== Danio rerio sept6 Septin [F1R3Q3] ==

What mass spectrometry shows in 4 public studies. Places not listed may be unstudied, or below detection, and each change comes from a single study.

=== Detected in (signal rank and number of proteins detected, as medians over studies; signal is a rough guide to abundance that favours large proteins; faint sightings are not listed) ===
- larva — #610 of 6000 (1 study)
- eye — #460 of 2700 (1 study)
- embryo — #1200 of 7700 (1 study)
- larval trunk — #1900 of 5700 (1 study)

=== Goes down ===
- whole eyes of adult zebrafish; bbs1 knockout vs wild type: 1.7-fold (n=4)